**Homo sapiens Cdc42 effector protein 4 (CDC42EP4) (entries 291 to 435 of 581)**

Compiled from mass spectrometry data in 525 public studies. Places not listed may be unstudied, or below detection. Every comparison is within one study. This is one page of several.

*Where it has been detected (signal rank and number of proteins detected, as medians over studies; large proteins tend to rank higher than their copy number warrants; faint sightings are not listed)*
- urothelial cells [no. 4700 of 7500 (1 study)]
- mesenchymal stem cells [no. 4300 of 6300 (1 study)]
- ARPE-19 cells [no. 5000 of 8300 (1 study)]
- SW1463 cells [no. 5100 of 8600 (1 study)]
- K029A cells [no. 4400 of 6300 (1 study)]
- brain endothelial cells [no. 5100 of 8500 (1 study)]
- D283 Med cells [no. 5500 of 9600 (1 study)]
- liver endothelial cells [no. 5100 of 8400 (1 study)]
- renal proximal tubular epithelial cells [no. 4900 of 7500 (1 study)]
- KBM-7 cells [no. 4900 of 7500 (1 study)]
- organotypic epidermis [no. 4600 of 6700 (1 study)]
- hTERT RPE-1 cells [no. 5000 of 7800 (2 studies, 4700 to 5300)]
- prostate cancer cells [no. 5200 of 8400 (2 studies, 4800 to 5600)]
- SW620 cells [no. 5000 of 7900 (1 study)]
- BE(2)-C cells [no. 5000 of 7400 (1 study)]
- cancer cell lines [no. 5000 of 7300 (1 study)]
- NCI-H1568 cells [no. 5000 of 7200 (1 study)]
- SW480 cells [no. 5200 of 7900 (3 studies, 3400 to 5400)]
- LP-1 cells [no. 5400 of 8100 (1 study)]
- SK-MEL-28 cells [no. 6200 of 11000 (1 study)]
- SU.86.86 cells [no. 5300 of 7900 (1 study)]
- Huh7 cells (Homo sapiens with Severe acute respiratory syndrome coronavirus 2) [no. 5300 of 7600 (1 study)]
- A2780 cells [no. 5300 of 7600 (2 studies, 5100 to 5400)]
- HEK293 Flp-In cells [no. 5600 of 8400 (1 study)]
- TT cells [no. 5600 of 8100 (1 study)]
- T-REx-293 cells [no. 6100 of 8900 (1 study)]
- iPSC-derived macrophages [no. 6200 of 9100 (1 study)]
- SNU-C5 cells (Homo sapiens with Escherichia coli) [no. 6200 of 9100 (1 study)]
- 1321N1 cells [no. 7400 of 11000 (1 study)]

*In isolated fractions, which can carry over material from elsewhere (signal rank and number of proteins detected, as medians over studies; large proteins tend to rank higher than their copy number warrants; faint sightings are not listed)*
- retina, lysis buffer extract [no. 580 of 4400 (1 study)]
- hippocampus, lysis buffer extract [no. 690 of 4300 (1 study)]
- hippocampus, RIPA buffer extract [no. 960 of 4200 (1 study)]
- retina, RIPA buffer extract [no. 1000 of 4600 (1 study)]
- MDA-MB-231 cells, membranes [no. 1200 of 4300 (1 study)]
- foreskin fibroblasts, cytoplasm [no. 1400 of 5900 (1 study)]

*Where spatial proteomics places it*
- cytosol, including cytoskeleton [HCC827 cells, U251 cells]
- endoplasmic reticulum (UniProt gives endomembrane system and cytoplasm) [A549 cells]

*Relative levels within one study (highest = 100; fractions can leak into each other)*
- autonomic ganglia cancer cell lines 100, stomach cancer cell lines 71, bone cancer cell lines 69, kidney cancer cell lines 67, down to haematopoietic and lymphoid cancer cell lines 17
- HCC1937 cells 100, HCC1599 cells 97, MDA-MB-468 cells 92, HCC2157 cells 63, down to SUM185PE cells 47
- HT-29 cells 100, induced pluripotent stem cells 34, RKO cells 18
- SK-MEL-3 cells 100, RPMI-7951 cells 83, A375 cells 65, G-361 cells 60, down to SK-MEL-1 cells 32
- CCRF-SB cells 100, RPMI-8402 cells 74, COG-LL-356h cells 67, HAL-01 cells 67, down to MN-60 cells 11
- KYSE-270 cells 100, COR-L24 cells 49, SU.86.86 cells 27, TT cells 27
- SK-N-AS cells 100, CAL-33 cells 88, HEK293T cells 23, Jurkat cells 3
- white adipose tissue 100, stromal vascular fraction 52, adipocytes 44
- U2OS cells 100, HCT116 cells 66, RPE1 cells 33, HEK293T cells 33
- SNU-387 cells 100, Hep3B cells 92, SNU-182 cells 49, Huh7 cells 41, down to HuH-6 cells 12
- LPS141 cells 100, A431 cells 59, MCF7 cells 54, NCI-H1975 cells 44, down to K562 cells 15
- U2OS cells 100, MCF7 cells 14, HEK293 cells 9, K562 cells 9, down to Jurkat cells 1
- SNU-387 cells 100, Hep3B cells 93, SNU-182 cells 49, PH5CH-LTm cells 48, down to Huh-6 cells 12
- fractions of HEK293T cells: SEC61b-positive ER membrane vesicles 100, microsomes 49, whole 38

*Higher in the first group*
- human A375 melanoma cells; vemurafenib (24 h) vs untreated: 1.8x (n=3)
- human A549 cells; NS1 G184R vs NS1 G184 virus (dsRNA-binding mutant, F103/M106 background): 2.2x (n=6)
- primary human brain astrocytes cultured from healthy cortical tissue; SARS-CoV-2 infection vs mock: 1.5x (n=3)
- primary human brain astrocytes cultured from healthy cortical tissue; HIV-1 and SARS-CoV-2 co-infection vs mock: 1.4x (n=3)
- human blood outgrowth endothelial cells grown in culture; interferon gamma vs untreated: 2.1x (n=3)
- human C3A hepatocellular carcinoma cells; 3D culture vs 2D culture: 1.6x (n=3)
- human cerebral organoids derived from stem cells; day 43 vs day 0 of differentiation: 2x (n=4)
- human cerebral organoids derived from stem cells; day 70 vs day 0 of differentiation: 2.3x (n=4)
- human cerebral organoids derived from stem cells; day 120 vs day 0 of differentiation: 2.7x (n=4)
- 10-week cortical organoids differentiated from human induced pluripotent stem cells vs human induced pluripotent stem cells (UCLiOO017-A-1 line); cortical organoids (IDMA medium) vs undifferentiated iPSCs: 2.3x (n=3)
- cultured human cells; FBL knockdown vs scrambled control, 96 h: 1.3x (n=3)
- cultured human cells; STM METTL3 inhibitor vs DMSO: 1.4x (n=4)
- human Daoy medulloblastoma cells; LIN28B siRNA vs non-targeting control siRNA: 1.7x (n=3)
- human neocortex-derived neuroepithelial stem cell cultures; 30 days of differentiation vs undifferentiated stem cells: 2.1x (n=3)
- human neocortex-derived neuroepithelial stem cell cultures; 90 days of differentiation vs undifferentiated stem cells: 3.9x (n=3)
- human neocortex-derived neuroepithelial stem cell cultures; 120 days of differentiation vs undifferentiated stem cells: 5.5x (n=2)
- adipocytes differentiated in culture from stromal vascular fraction cells of human subcutaneous adipose tissue; rosiglitazone vs solvent control: 2.8x (n=7)
- embryoid bodies differentiated from human hi12 iPSCs vs human hi12 induced pluripotent stem cells; embryoid bodies vs iPSCs: 2x (n=3)
- embryoid bodies differentiated from human HS980 embryonic stem cells vs human HS980 embryonic stem cells; embryoid body differentiation vs undifferentiated stem cells: 1.6x (n=3)
- human HEK293 wild-type cells; hypoxia (1% O2, 1 week) vs normoxia (21% O2): 1.8x (n=3)
- human HEK293T cells; chronic heat stress 39 °C for 4 days vs 37 °C, Hsp90β knockout: 1.6x (n=3)
- hepatic progenitor cells (day 9 of differentiation) derived from human embryonic stem cells; HNF4A SUMO consensus motif mutant (K365R, D367A) vs wild type, at day 9: 2x (n=4)
- induced hepatocytes differentiated from human iPSCs in culture vs human induced pluripotent stem cells; induced hepatocytes vs iPSCs, both control: 4.2x (n=5)
- H9 human embryonic stem cells differentiating into induced neurons by NGN2 induction; day 1 vs day 0 of neuronal differentiation: 1.5x (n=2)
- H9 human embryonic stem cells differentiating into induced neurons by NGN2 induction; day 2 vs day 0 of neuronal differentiation: 2.1x (n=2)
- H9 human embryonic stem cells differentiating into induced neurons by NGN2 induction; day 4 vs day 0 of neuronal differentiation: 2.2x (n=2)
- H9 human embryonic stem cells differentiating into induced neurons by NGN2 induction; day 6 vs day 0 of neuronal differentiation: 2.7x (n=2); this study has 3 more such comparisons
- human iPSC-derived NGN2-induced glial-free excitatory neurons (igNeurons) differentiated from iPSCs; 9 days of differentiation vs undifferentiated iPSCs: 3.7x (n=3)
- human iPSC-derived NGN2-induced glial-free excitatory neurons (igNeurons) differentiated from iPSCs; day 40 neurons vs undifferentiated iPSCs: 2.3x (n=3)
- human iPSC-derived cells carrying doxycycline-inducible NGN2, cultured feeder-free; day 7 of neuronal induction vs undifferentiated iPSCs: 2.2x (n=3)
- human iPSC-derived cells carrying doxycycline-inducible NGN2, cultured feeder-free; day 14 of neuronal induction vs undifferentiated iPSCs: 1.6x (n=3)
- human KOLF2.1J iPSCs differentiated into neurons in culture; day 3 of neuronal differentiation vs undifferentiated iPSCs: 3.9x (n=5)
- human KOLF2.1J iPSCs differentiated into neurons in culture; day 7 of neuronal differentiation vs undifferentiated iPSCs: 8.8x (n=5)
- human KOLF2.1J iPSCs differentiated into neurons in culture; day 10 of neuronal differentiation vs undifferentiated iPSCs: 9.8x (n=5)
- human KOLF2.1J iPSCs differentiated into neurons in culture; day 14 of neuronal differentiation vs undifferentiated iPSCs: 7.3x (n=5); this study has 2 more such comparisons
- human NGN3-inducible iPSC-derived neurons (NGN3m line) differentiated in culture; day 1 vs day 0 of doxycycline-induced NGN3 differentiation: 3x (n=3)
- human NGN3-inducible iPSC-derived neurons (NGN3m line) differentiated in culture; day 3 vs day 0 of doxycycline-induced NGN3 differentiation: 1.9x (n=3)
- human NGN3-inducible iPSC-derived neurons (NGN3m line) differentiated in culture; day 5 vs day 0 of doxycycline-induced NGN3 differentiation: 6.6x (n=3)
- human NGN3-inducible iPSC-derived neurons (NGN3m line) differentiated in culture; day 5 vs day 3 of doxycycline-induced NGN3 differentiation: 3.1x (n=3)
- human Ff-I01 iPSCs differentiated into hepatocyte-like cells in 2D culture; day 4 of differentiation vs day 0 iPSCs: 2.4x (n=2)
- human Ff-I01 iPSCs differentiated into hepatocyte-like cells in 2D culture; day 9 of differentiation vs day 0 iPSCs: 1.6x (n=3)
- human Ff-I01 iPSCs differentiated into hepatocyte-like cells in 2D culture; day 11 of differentiation vs day 0 iPSCs: 1.6x (n=3)
- human Ff-I01 iPSCs differentiated into hepatocyte-like cells in 2D culture; day 13 of differentiation vs day 0 iPSCs: 1.5x (n=3); this study has 2 more such comparisons
- kidney organoids differentiated from human induced pluripotent stem cells; day 34 vs day 22 of differentiation: 2.1x (n=3)
- human MCF-7 breast cancer cells FACS-sorted from 3D spheroids; co-culture with neural progenitor cells vs spheroids alone: 1.3x (n=4)
- human MHH-ES-1 Ewing sarcoma cells with doxycycline-inducible EWSR1-FLI1 shRNA; doxycycline-induced EWSR1-FLI1 knockdown vs untreated: 1.9x (n=3)
- human NB1 neuroblastoma cells; ALKAL2 (24 h) vs untreated: 1.6x (n=2)
- neural progenitor cells differentiated from human induced pluripotent stem cells vs human induced pluripotent stem cells; neural progenitor cells vs pluripotent stem cells: quantified only in NPC (n=6)
- human OE33 oesophageal adenocarcinoma cells; radioresistant OE33R vs parental radiosensitive OE33P: 2.5x (n=4)
- human PANC-1 pancreatic cancer cells; RMC-7977 (168 h) vs DMSO: 1.7x (n=3)
- human PaTu-8902 pancreatic cancer cells; 5 uM brequinar (24 h) vs DMSO: 1.6x (n=3)
- human PaTu-8988T pancreatic cancer cells; 5 uM brequinar (24 h) vs DMSO: 1.6x (n=3)
- human PC3 prostate cancer cells vs human RWPE-1 benign prostate epithelial cells; PC3 prostate cancer cells vs benign RWPE-1 cells, both in MEM: 1.7x (n=3)
- human POE Ewing sarcoma cells with doxycycline-inducible EWSR1-FLI1 shRNA; doxycycline-induced EWSR1-FLI1 knockdown vs untreated: 1.5x (n=3)
- human ReNcell neural stem cells differentiated into neurons; day 3 vs day 0 of neuronal induction, 2D culture: 3.4x (n=2)
- human ReNcell neural stem cells differentiated into neurons; day 8 vs day 0 of neuronal induction, 2D culture: 4.1x (n=2)
- human ReNcell neural stem cells differentiated into neurons; day 18 vs day 0 of neuronal induction, 2D culture: 2.8x (n=2)
- human ReNcell neural stem cells differentiated into neurons; day 3 vs day 0 of neuronal induction, 3D culture: 2.9x (n=2)
- human ReNcell neural stem cells differentiated into neurons; day 8 vs day 0 of neuronal induction, 3D culture: 2.2x (n=2)
- human RPE1 cells arrested in G1 with palbociclib; palbociclib alone (enlarged) vs palbociclib plus Torin1 for 6 days: 1.5x (n=3)
- human SH-SY5Y neuroblastoma cells; differentiation for 10 days vs undifferentiated, wild type: 2.7x (n=3)
- human SK-ES-1 Ewing sarcoma cells with doxycycline-inducible EWSR1-FLI1 shRNA; doxycycline-induced EWSR1-FLI1 knockdown vs untreated: 1.8x (n=3)
- laser-microdissected grey matter of temporal cortex from human post-mortem brain; semantic dementia vs non-demented controls: 2x (n=22)
- human VCaP prostate cancer cells after 2 days in hormone-deprived medium; 1 nM R1881 for 28 h vs DMSO: 2.1x (n=3)
- secreted proteins in culture medium of human WI-26 fibroblasts; GRASP55 knockout vs wild type: 1.6x (n=4)

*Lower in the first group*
- human 1BR3-hTERT immortalized fibroblasts; 6 Gy irradiation (48 h) vs untreated, in PBRM1 knockout cells: 1.4x (n=2)
- human A549 lung adenocarcinoma cells; bleomycin (60 ug/mL, 72 h) vs DMSO control: 1.6x (n=5)
- adrenal gland tissue from children; adrenocortical tumour vs normal adrenal tissue: 1.6x (n=32)
- brain organoids derived from human induced pluripotent stem cells; prototypic OROV BeAn infection vs mock: 1.6x (n=3)
- brain organoids derived from human induced pluripotent stem cells; novel reassortant OROV infection vs mock: 1.6x (n=3)
- surgically resected breast tissue from patients with triple-negative breast cancer; triple-negative breast tumor vs matched adjacent non-tumor tissue: 1.8x (n=9)
- human Caco-2 cells; TNFa-mix vs untreated: 2x (n=6)
- cultured human cells; covalent PIN1 inhibitor CL41 vs DMSO: 1.5x (n=2)
- cultured human cells; covalent PIN1 inhibitor CL71 vs DMSO: 1.3x (n=2)
- cultured human cells (FamB set); Torin plus CK2 inhibitor vs Torin alone: 1.4x (n=4)
- laser-microdissected epithelial cells from human fallopian tube lesions and high-grade serous carcinoma; STIL vs FOXJ1-negative epithelium: 1.7x (n=8)
- human gingival fibroblasts cultured in vitro; HSV-1 infection 36 h vs 0 h: 25x (n=3)
- human gingival fibroblasts cultured in vitro; HSV-1 infection 48 h vs 0 h: 26x (n=3)
- human gingival fibroblasts cultured in vitro; HSV-1 infection 72 h vs 0 h: 21x (n=3)
- human HCT116 colorectal cancer cells; BRG1 knockout after 8 months vs early time point: 1.4x (n=2)
- human Flp-In T-REx HEK293 cells inducibly expressing V5-FLAG-tagged GCase or empty vector; E326K GCase overexpression vs empty vector: 1.5x (n=2)
- human Flp-In T-REx HEK293 cells inducibly expressing V5-FLAG-tagged GCase or empty vector; L444P GCase overexpression vs empty vector: 1.5x (n=2)
- human HFF-1 foreskin fibroblasts; HCMV infection (48 h) vs mock, in wild-type cells: 1.6x (n=4)
- human HFF-1 foreskin fibroblasts; HCMV infection (72 h) vs mock, in ZAP knockout cells: 1.7x (n=4)
- human HMC3 microglial cells; Torin2 (24 h) vs DMSO: 1.6x (n=3)
- human Huh7 hepatoma cells; MERS-CoV infection (24 h) vs mock: 1.4x (n=3)
- human induced pluripotent stem cells differentiated into keratinocytes in culture; day 17 of differentiation vs day 0: 1.5x (n=5)
- human iPSC-derived (KOLF2.1J) neurons differentiated for 21 days; H1N1 (MOI 5, 5 days) vs mock infection: 1.5x (n=3)
- human iPSC-derived (KOLF2.1J) neurons differentiated for 21 days; HSV-1 (MOI 0.1, 5 days) vs mock infection: 1.9x (n=3)
- human iPSC-derived (KOLF2.1J) neurons differentiated for 21 days; HSV-1 (MOI 1, 5 days) vs mock infection: 1.9x (n=3)
- immortalized human KM155C25 skeletal muscle satellite cells; differentiation day 3 (72 h) vs proliferating myoblasts (day -1): 1.4x (n=3)
- immortalized human KM155C25 skeletal muscle satellite cells; differentiation day 4 (96 h) vs proliferating myoblasts (day -1): 1.4x (n=3)
- formalin-fixed paraffin-embedded liver tissue from patients with hepatocellular carcinoma; lymphocyte-rich hepatocellular carcinoma vs adjacent normal tissue: 2x (n=13)
- human LNCaP cells; compound T (48 h) vs DMSO: 2.3x (n=3)